== Os01g0604700, Os01g0604700 protein, Oryza sativa [A0A0N7KDA3] ==

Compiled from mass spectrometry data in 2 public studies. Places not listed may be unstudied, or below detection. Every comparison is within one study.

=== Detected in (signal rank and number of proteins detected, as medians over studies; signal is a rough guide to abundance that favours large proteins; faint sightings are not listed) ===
• leaf; no. 4000 of 7700 (2 studies, 3600 to 4400)
• seed; no. 4200 of 6000 (1 study)

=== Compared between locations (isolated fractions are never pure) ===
• Oryza sativa; seed vs leaf: 1.6x lower (n=3)